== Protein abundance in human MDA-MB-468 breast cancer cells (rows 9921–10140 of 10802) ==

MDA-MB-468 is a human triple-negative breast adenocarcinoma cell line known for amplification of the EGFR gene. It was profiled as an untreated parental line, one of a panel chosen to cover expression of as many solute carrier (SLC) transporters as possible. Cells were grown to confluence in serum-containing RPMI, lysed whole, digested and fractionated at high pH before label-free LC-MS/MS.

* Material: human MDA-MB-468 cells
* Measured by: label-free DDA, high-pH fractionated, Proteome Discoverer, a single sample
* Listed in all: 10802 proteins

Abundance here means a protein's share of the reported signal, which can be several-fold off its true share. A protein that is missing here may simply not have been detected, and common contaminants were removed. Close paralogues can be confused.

* Probable maltase-glucoamylase 2 (MGAM2)	0.29 ppm
* Zinc finger protein 300 (ZNF300)	0.29 ppm
* Transmembrane protein 45B (TMEM45B)	0.29 ppm
* Endosomal/lysosomal proton channel TMEM175 (TMEM175)	0.29 ppm
* Integrin beta-7 (ITGB7)	0.29 ppm
* Dual specificity tyrosine-phosphorylation-regulated kinase 3 (DYRK3)	0.29 ppm
* Zinc finger protein 197 (ZNF197)	0.29 ppm
* Intraflagellar transport-associated protein (IFTAP)	0.29 ppm
* Probable E3 ubiquitin-protein ligase DTX3 (DTX3)	0.29 ppm
* G protein-regulated inducer of neurite outgrowth 3 (GPRIN3)	0.29 ppm
* Uroplakin-1b (UPK1B)	0.29 ppm
* Cholinesterase (BCHE)	0.29 ppm
* E3 ubiquitin-protein ligase makorin-3 (MKRN3)	0.29 ppm
* Leucine-rich melanocyte differentiation-associated protein (LRMDA)	0.29 ppm
* Collagen alpha-1(XVII) chain (COL17A1)	0.29 ppm
* RNA-binding protein 48 (RBM48)	0.29 ppm
* Neuroblastoma suppressor of tumorigenicity 1 (NBL1)	0.29 ppm
* Microtubule-associated tumor suppressor candidate 2 (MTUS2)	0.29 ppm
* Mucin-12 (MUC12)	0.28 ppm
* Ribonuclease pancreatic (RNASE1)	0.28 ppm
* B9 domain-containing protein 2 (B9D2)	0.28 ppm
* Tyrosine-protein kinase RYK (RYK)	0.28 ppm
* Rho GTPase-activating protein 44 (ARHGAP44)	0.28 ppm
* DnaJ homolog subfamily C member 4 (DNAJC4)	0.28 ppm
* ER lumen protein-retaining receptor 1 (KDELR1)	0.28 ppm
* DnaJ homolog subfamily B member 5 (DNAJB5)	0.28 ppm
* Neurotrophin receptor-interacting factor homolog (ZNF274)	0.28 ppm
* Homeobox protein Meis2 (MEIS2)	0.28 ppm
* Prickle-like protein 2 (PRICKLE2)	0.28 ppm
* Dermatan-sulfate epimerase-like protein (DSEL)	0.28 ppm
* Sodium/bile acid cotransporter 7 (SLC10A7)	0.28 ppm
* ELL-associated factor 2 (EAF2)	0.28 ppm
* Citrate synthase-lysine N-methyltransferase CSKMT, mitochondrial (CSKMT)	0.28 ppm
* Zinc finger protein 180 (ZNF180)	0.28 ppm
* Disintegrin and metalloproteinase domain-containing protein 12 (ADAM12)	0.28 ppm
* Cytochrome P450 27C1 (CYP27C1)	0.28 ppm
* Protein FAM117A (FAM117A)	0.28 ppm
* Vimentin-type intermediate filament-associated coiled-coil protein (VMAC)	0.28 ppm
* Tigger transposable element-derived protein 5 (TIGD5)	0.28 ppm
* Zinc finger protein 90 (ZNF90)	0.28 ppm
* Zinc finger protein 764 (ZNF764)	0.28 ppm
* Alanine aminotransferase 1 (GPT)	0.28 ppm
* Zinc finger protein 614 (ZNF614)	0.28 ppm
* Zinc finger protein 543 (ZNF543)	0.28 ppm
* Complexin-1 (CPLX1)	0.28 ppm
* Homeobox protein Hox-A1 (HOXA1)	0.28 ppm
* Tumor necrosis factor receptor superfamily member 14 (TNFRSF14)	0.28 ppm
* BTB/POZ domain-containing adapter for CUL3-mediated RhoA degradation protein 1 (KCTD13)	0.28 ppm
* Sphingolipid delta(4)-desaturase/C4-monooxygenase DES2 (DEGS2)	0.28 ppm
* Leucine-rich repeat serine/threonine-protein kinase 1 (LRRK1)	0.27 ppm
* Diacylglycerol kinase kappa (DGKK)	0.27 ppm
* Proprotein convertase subtilisin/kexin type 7 (PCSK7)	0.27 ppm
* Zinc finger protein 805 (ZNF805)	0.27 ppm
* Homeobox protein Hox-B6 (HOXB6)	0.27 ppm
* Calcium-activated potassium channel subunit alpha-1 (KCNMA1)	0.27 ppm
* Protocadherin-17 (PCDH17)	0.27 ppm
* Tigger transposable element-derived protein 1 (TIGD1)	0.27 ppm
* Mucolipin-2 (MCOLN2)	0.27 ppm
* Mitogen-activated protein kinase 6 (MAPK6)	0.27 ppm
* Centriole, cilia and spindle-associated protein (CCSAP)	0.27 ppm
* Putative EP400-like protein (EP400P1)	0.27 ppm
* Chondroitin sulfate N-acetylgalactosaminyltransferase 2 (CSGALNACT2)	0.27 ppm
* Renalase (RNLS)	0.27 ppm
* Protein phosphatase EYA4 (EYA4)	0.27 ppm
* Cysteine-rich secretory protein LCCL domain-containing 1 (CRISPLD1)	0.27 ppm
* CDK5 and ABL1 enzyme substrate 2 (CABLES2)	0.27 ppm
* Kallikrein-1 (KLK1)	0.27 ppm
* Zinc finger protein ZIC 2 (ZIC2)	0.27 ppm
* Delta and Notch-like epidermal growth factor-related receptor (DNER)	0.26 ppm
* ATP-dependent DNA helicase PIF1 (PIF1)	0.26 ppm
* DnaJ homolog subfamily C member 28 (DNAJC28)	0.26 ppm
* DNA cross-link repair 1A protein (DCLRE1A)	0.26 ppm
* Frizzled-8 (FZD8)	0.26 ppm
* UBA-like domain-containing protein 1 (UBALD1)	0.26 ppm
* T-cell leukemia homeobox protein 3 (TLX3)	0.26 ppm
* Fibroblast growth factor receptor 2 (FGFR2)	0.26 ppm
* 24-hydroxycholesterol 7-alpha-hydroxylase (CYP39A1)	0.26 ppm
* ADAMTS-like protein 1 (ADAMTSL1)	0.26 ppm
* Tubulin beta-1 chain (TUBB1)	0.26 ppm
* Protein EFR3 homolog B (EFR3B)	0.26 ppm
* Uronyl 2-sulfotransferase (UST)	0.26 ppm
* Filamin A-interacting protein 1-like (FILIP1L)	0.26 ppm
* Stomatin-like protein 1 (STOML1)	0.26 ppm
* NUAK family SNF1-like kinase 1 (NUAK1)	0.26 ppm
* Fructose-bisphosphate aldolase B (ALDOB)	0.26 ppm
* Leucine rich adaptor protein 1-like (LURAP1L)	0.26 ppm
* Arginine vasopressin-induced protein 1 (AVPI1)	0.26 ppm
* Zinc finger and SCAN domain-containing protein 29 (ZSCAN29)	0.26 ppm
* MAP kinase-interacting serine/threonine-protein kinase 2 (MKNK2)	0.26 ppm
* Cell growth regulator with RING finger domain protein 1 (CGRRF1)	0.26 ppm
* Cilia- and flagella-associated protein 45 (CFAP45)	0.26 ppm
* BTB/POZ domain-containing protein 3 (BTBD3)	0.26 ppm
* Ubiquitin carboxyl-terminal hydrolase 35 (USP35)	0.26 ppm
* Transmembrane protein 98 (TMEM98)	0.26 ppm
* tRNA N(3)-cytidine methyltransferase METTL6 (METTL6)	0.25 ppm
* ADP-ribosylation factor-like protein 16 (ARL16)	0.25 ppm
* Paired box protein Pax-3 (PAX3)	0.25 ppm
* E3 ubiquitin-protein ligase MARCHF8 (MARCHF8)	0.25 ppm
* Ras and Rab interactor-like protein (RINL)	0.25 ppm
* X-linked retinitis pigmentosa GTPase regulator (RPGR)	0.25 ppm
* Microtubule-associated protein 10 (MAP10)	0.25 ppm
* POTE ankyrin domain family member I (POTEI)	0.25 ppm
* Cyclin-dependent kinase 4 inhibitor C (CDKN2C)	0.25 ppm
* Transcription factor SOX-5 (SOX5)	0.25 ppm
* Zinc finger protein 557 (ZNF557)	0.25 ppm
* Putative nuclease HARBI1 (HARBI1)	0.25 ppm
* Zinc finger protein 506 (ZNF506)	0.25 ppm
* Serine/threonine-protein kinase 33 (STK33)	0.25 ppm
* 85/88 kDa calcium-independent phospholipase A2 (PLA2G6)	0.25 ppm
* Proprotein convertase subtilisin/kexin type 5 (PCSK5)	0.25 ppm
* Sushi domain-containing protein 1 (SUSD1)	0.25 ppm
* MAP7 domain-containing protein 2 (MAP7D2)	0.25 ppm
* Zinc finger protein 213 (ZNF213)	0.25 ppm
* Cyclin-D-binding Myb-like transcription factor 1 (DMTF1)	0.25 ppm
* E3 ubiquitin-protein ligase TRIM15 (TRIM15)	0.24 ppm
* Melanoma antigen preferentially expressed in tumors (PRAME)	0.24 ppm
* Nuclear receptor subfamily 1 group D member 1 (NR1D1)	0.24 ppm
* Protein ARV1 (ARV1)	0.24 ppm
* Neuropilin and tolloid-like protein 2 (NETO2)	0.24 ppm
* NAC-alpha domain-containing protein 1 (NACAD)	0.24 ppm
* Pleckstrin homology-like domain family A member 3 (PHLDA3)	0.24 ppm
* Hepatocyte nuclear factor 3-beta (FOXA2)	0.24 ppm
* Proton myo-inositol cotransporter (SLC2A13)	0.24 ppm
* Ectonucleoside triphosphate diphosphohydrolase 7 (ENTPD7)	0.24 ppm
* Ankyrin repeat domain-containing protein 13B (ANKRD13B)	0.24 ppm
* Carboxy-terminal domain RNA polymerase II polypeptide A small phosphatase 2 (CTDSP2)	0.24 ppm
* Junctional adhesion molecule B (JAM2)	0.24 ppm
* Immediate early response gene 5 protein (IER5)	0.24 ppm
* Calpain-8 (CAPN8)	0.24 ppm
* Actin-binding protein WASF3 (WASF3)	0.24 ppm
* Fibroblast growth factor 5 (FGF5)	0.24 ppm
* Dual specificity protein phosphatase 5 (DUSP5)	0.24 ppm
* RNA polymerase II elongation factor ELL3 (ELL3)	0.24 ppm
* Protein HEG homolog 1 (HEG1)	0.23 ppm
* E3 ubiquitin-protein ligase TRIM35 (TRIM35)	0.23 ppm
* Cytochrome P450 4F11 (CYP4F11)	0.23 ppm
* Solute carrier family 2, facilitated glucose transporter member 10 (SLC2A10)	0.23 ppm
* Arylacetamide deacetylase (AADAC)	0.23 ppm
* Pleckstrin homology domain-containing family O member 1 (PLEKHO1)	0.23 ppm
* SMC5-SMC6 complex localization factor protein 1 (SLF1)	0.23 ppm
* Inositol 1,4,5-trisphosphate receptor-interacting protein-like 2 (ITPRIPL2)	0.23 ppm
* E3 ubiquitin-protein ligase RNF139 (RNF139)	0.23 ppm
* Zinc finger protein 256 (ZNF256)	0.23 ppm
* Zinc finger protein 211 (ZNF211)	0.23 ppm
* Ferredoxin-2, mitochondrial (FDX2)	0.23 ppm
* Glutamate receptor 1 (GRIA1)	0.23 ppm
* Zinc finger protein 814 (ZNF814)	0.23 ppm
* Lipase member H (LIPH)	0.23 ppm
* Centromere protein W (CENPW)	0.23 ppm
* Golgin subfamily A member 7B (GOLGA7B)	0.23 ppm
* Ankyrin repeat and SOCS box protein 8 (ASB8)	0.23 ppm
* Brain-specific serine protease 4 (PRSS22)	0.23 ppm
* Follistatin-related protein 3 (FSTL3)	0.23 ppm
* BarH-like 2 homeobox protein (BARHL2)	0.23 ppm
* Cilium assembly protein DZIP1 (DZIP1)	0.23 ppm
* Phospholipid transfer protein (PLTP)	0.23 ppm
* FH1/FH2 domain-containing protein 3 (FHOD3)	0.23 ppm
* Cancer/testis antigen family 45 member A10 (CT45A10)	0.23 ppm
* Syntaxin-1A (STX1A)	0.23 ppm
* Uncharacterized protein C14orf93 (C14orf93)	0.23 ppm
* Insulin-like growth factor-binding protein 7 (IGFBP7)	0.23 ppm
* Zinc finger protein 324B (ZNF324B)	0.23 ppm
* SH3 and cysteine-rich domain-containing protein (STAC)	0.23 ppm
* Thrombospondin-3 (THBS3)	0.23 ppm
* Olfactomedin-like protein 2A (OLFML2A)	0.23 ppm
* Galectin-2 (LGALS2)	0.23 ppm
* Transcription factor SOX-11 (SOX11)	0.23 ppm
* Islet cell autoantigen 1-like protein (ICA1L)	0.23 ppm
* Sodium-coupled neutral amino acid transporter 3 (SLC38A3)	0.23 ppm
* Mucin-16 (MUC16)	0.23 ppm
* Paralemmin-1 (PALM)	0.23 ppm
* Protein delta homolog 1 (DLK1)	0.23 ppm
* Serine/threonine-protein kinase Sgk2 (SGK2)	0.22 ppm
* Aspartate beta-hydroxylase domain-containing protein 1 (ASPHD1)	0.22 ppm
* Zinc finger protein 808 (ZNF808)	0.22 ppm
* Signal peptide, CUB and EGF-like domain-containing protein 3 (SCUBE3)	0.22 ppm
* Zinc finger protein 430 (ZNF430)	0.22 ppm
* Protein Lines homolog 1 (LINS1)	0.22 ppm
* Hematopoietic SH2 domain-containing protein (HSH2D)	0.22 ppm
* Tripartite motif-containing protein 46 (TRIM46)	0.22 ppm
* Transmembrane protein 248 (TMEM248)	0.22 ppm
* Eukaryotic translation initiation factor 1 (EIF1)	0.22 ppm
* Kelch-like protein 14 (KLHL14)	0.22 ppm
* Protein FAM222B (FAM222B)	0.21 ppm
* NTF2-related export protein 1 (NXT1)	0.21 ppm
* Axin-2 (AXIN2)	0.21 ppm
* E3 ubiquitin-protein ligase NEURL1B (NEURL1B)	0.21 ppm
* Zinc finger protein 613 (ZNF613)	0.21 ppm
* Leishmanolysin-like peptidase (LMLN)	0.21 ppm
* Serine/threonine-protein kinase PDIK1L (PDIK1L)	0.21 ppm
* Immunoglobulin-like and fibronectin type III domain-containing protein 1 (IGFN1)	0.21 ppm
* STE20-related kinase adapter protein beta (STRADB)	0.21 ppm
* Zinc finger protein 275 (ZNF275)	0.21 ppm
* Src kinase-associated phosphoprotein 2 (SKAP2)	0.21 ppm
* Hepatitis A virus cellular receptor 1 (HAVCR1)	0.21 ppm
* Transmembrane protein 164 (TMEM164)	0.21 ppm
* Solute carrier organic anion transporter family member 2B1 (SLCO2B1)	0.21 ppm
* Tubulin polyglutamylase complex subunit 2 (TPGS2)	0.21 ppm
* SERTA domain-containing protein 4 (SERTAD4)	0.21 ppm
* Collagen alpha-1(XIX) chain (COL19A1)	0.21 ppm
* Maestro heat-like repeat-containing protein family member 6 (MROH6)	0.21 ppm
* Meteorin (METRN)	0.21 ppm
* THAP domain-containing protein 1 (THAP1)	0.21 ppm
* Ubiquitin carboxyl-terminal hydrolase 21 (USP21)	0.21 ppm
* SH3 domain and tetratricopeptide repeat-containing protein 2 (SH3TC2)	0.21 ppm
* Zinc finger protein 260 (ZNF260)	0.21 ppm
* Zinc finger protein 112 (ZNF112)	0.21 ppm
* Cdc42 effector protein 2 (CDC42EP2)	0.21 ppm
* Zinc finger protein 212 (ZNF212)	0.21 ppm
* Hormonally up-regulated neu tumor-associated kinase (HUNK)	0.2 ppm
* BTB/POZ domain-containing protein KCTD2 (KCTD2)	0.2 ppm
* MAGUK p55 subfamily member 3 (MPP3)	0.2 ppm
* Gamma-aminobutyric acid receptor subunit alpha-3 (GABRA3)	0.2 ppm
* TM2 domain-containing protein 1 (TM2D1)	0.2 ppm
* Growth arrest-specific protein 6 (GAS6)	0.2 ppm
* Protein FAM180A (FAM180A)	0.2 ppm
* Unconventional myosin-Ia (MYO1A)	0.2 ppm
* Mitogen-activated protein kinase kinase kinase 12 (MAP3K12)	0.2 ppm
* E3 ubiquitin-protein ligase Mdm2 (MDM2)	0.2 ppm
* Transcription cofactor HES-6 (HES6)	0.2 ppm